Mediator of RNA polymerase II transcription subunit 14 (MED14), Drosophila melanogaster

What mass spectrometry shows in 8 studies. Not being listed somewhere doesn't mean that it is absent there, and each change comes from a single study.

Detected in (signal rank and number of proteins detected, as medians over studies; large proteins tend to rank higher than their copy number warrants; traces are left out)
S2R+ cells | no. 1000 of 4200 (1 study)
head | no. 2000 of 5800 (2 studies, 860 to 3100)
preblastoderm embryo extract | no. 1700 of 2500 (1 study)
larva | no. 3500 of 5000 (1 study)
prepupa | no. 4300 of 6900 (1 study)

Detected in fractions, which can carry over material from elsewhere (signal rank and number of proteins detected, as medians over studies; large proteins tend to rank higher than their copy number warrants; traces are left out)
embryo, nuclear matrix | no. 340 of 1300 (1 study)
embryo, nucleus | no. 780 of 3600 (1 study)

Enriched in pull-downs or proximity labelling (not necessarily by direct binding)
NTAP-Ph pull-down vs mock pull-down, in anti-protein A pull-downs from cryo-milled Drosophila melanogaster embryos: 3.4× (n=3)